Qki (KH domain-containing RNA-binding protein QKI), Rattus norvegicus [Q91XU1]

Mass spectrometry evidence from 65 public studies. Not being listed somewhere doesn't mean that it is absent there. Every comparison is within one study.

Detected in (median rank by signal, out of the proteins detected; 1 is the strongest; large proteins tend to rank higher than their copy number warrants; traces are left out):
primitive heart tube — #590 of 7100 (1 study)
atrial cardiomyocytes — #500 of 4400 (1 study)
oligodendrocyte precursor cells — #480 of 3400 (1 study)
heart primordium — #730 of 7200 (1 study)
cerebellar white matter — #680 of 4900 (1 study)
trigeminal ganglion — #720 of 4800 (1 study)
lung — #840 of 5100 (3 studies, 800 to 3800)
astrocytes — #1000 of 3700 (1 study)
cerebellum molecular layer — #1200 of 5100 (1 study)
NR8383 cells — #1300 of 6000 (1 study)
bone marrow mesenchymal stromal cells — #1400 of 7300 (1 study)
heart ventricle — #790 of 2100 (1 study)
spleen — #900 of 2600 (1 study)
heart — #1200 of 4200 (7 studies, 640 to 2100)
testis — #1100 of 3000 (4 studies, 840 to 1300)
ependymal cells — #670 of 1100 (1 study)
spinal cord — #1500 of 5500 (4 studies, 740 to 2000)
ovary — #1000 of 2400 (1 study)
PC12 cells — #1100 of 2900 (2 studies, 910 to 1300)
INS-1E cells — #2300 of 10000 (1 study)
C6 cells — #860 of 1300 (1 study)
brain — #1400 of 3200 (6 studies, 1100 to 1800)
heart left ventricle — #1400 of 3400 (3 studies, 1300 to 1800)
glomerulus — #1900 of 6200 (1 study)
hippocampus — #1700 of 4400 (9 studies, middle half 1500 to 2000)
cortical neurons — #1700 of 4700 (1 study)
nucleus accumbens — #2000 of 5900 (2 studies, 1200 to 2700)
RCS cells — #1500 of 3400 (1 study)
visual cortex — #1100 of 1900 (1 study)
skeletal muscle — #1500 of 3400 (1 study)
frontal cortex — #2100 of 5800 (2 studies, 1100 to 3000)
cardiomyocyte-neuron co-culture — #1400 of 2500 (1 study)
lateral septum — #1700 of 3800 (1 study)
cardiomyocytes — #1600 of 3000 (3 studies, 380 to 1800)
kidney — #1900 of 4000 (6 studies, 1600 to 2900)
kidney tubules — #2500 of 5900 (1 study)
medial prefrontal cortex — #2200 of 4500 (1 study)
cultured neuronal cells — #2700 of 6300 (1 study)
medial amygdala — #2400 of 4500 (1 study)
neocortex — #2100 of 3300 (1 study)
cardiac fibroblasts — #1900 of 2800 (1 study)
liver — #2300 of 3500 (6 studies, 1600 to 2700)
submandibular gland — #3000 of 4700 (1 study)

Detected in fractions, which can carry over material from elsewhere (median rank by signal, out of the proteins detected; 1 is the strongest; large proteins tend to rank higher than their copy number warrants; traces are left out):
INS-1E cells, nucleus — #1500 of 9300 (1 study)
L6 myoblasts, membranes — #1800 of 6200 (1 study)
INS-1E cells, membranes — #2500 of 9300 (1 study)

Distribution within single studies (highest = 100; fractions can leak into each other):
lung 100, spleen 82, brain 81, heart 77, down to liver 27
lung 100, testis 98, skeletal muscle 40, kidney 32
fractions of INS-1E cells: nucleus 100, whole 41, membranes 32, cytoplasm 25

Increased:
morphine (10 mg/kg daily, 10 days) vs saline control [liver microsomal fraction of adult male Wistar rats]: 1.9-fold (n=3)

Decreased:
pregnancy (day 18 of gestation) vs non-pregnant [liver of adult female Wistar rats]: 1.8-fold (n=7)
ATG5 knockout vs wild type [rat PC12 cells (total cell lysate)]: 1.5-fold (n=3)

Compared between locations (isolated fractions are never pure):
cytoplasm vs total lysate [Rattus norvegicus INS-1E cells]: 2.1-fold lower (n=3)
nucleus vs total lysate [Rattus norvegicus INS-1E cells]: 2.3-fold higher (n=3)
kidney vs lung [Rattus norvegicus]: 2.9-fold lower (n=8, technical repeats)
liver vs brain [Rattus norvegicus]: 3-fold lower (n=8, technical repeats)
lung vs kidney [Rattus norvegicus]: 2.9-fold higher (n=4)
skeletal muscle vs heart [Rattus norvegicus]: 2.1-fold lower (n=8, technical repeats)
testis vs liver, both fresh frozen [Rattus norvegicus]: 3.3-fold higher (n=4)
testis vs kidney [Rattus norvegicus]: 3.1-fold higher (n=4)